## Sus scrofa TSC2 TSC complex subunit 2

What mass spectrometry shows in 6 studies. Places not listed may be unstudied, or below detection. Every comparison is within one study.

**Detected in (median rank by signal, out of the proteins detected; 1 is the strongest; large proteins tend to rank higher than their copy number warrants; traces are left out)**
- oocytes | #790 of 1700 (1 study)
- caudate nucleus | #1900 of 5100 (1 study)
- cerebral cortex | #2400 of 4600 (1 study)
- pancreatic ductal organoids | #3900 of 8300 (1 study)
- left ventricle | #3200 of 5000 (1 study)
- right ventricle | #3300 of 5000 (1 study)
- left atrium | #3400 of 5200 (1 study)
- right atrium | #3400 of 5200 (1 study)
- pancreas | #4400 of 6900 (1 study)

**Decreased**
- longissimus dorsi muscle of small-body Lijiang pigs; 6 months vs 0 months old, small-body Lijiang pigs: 1.7-fold (n=3)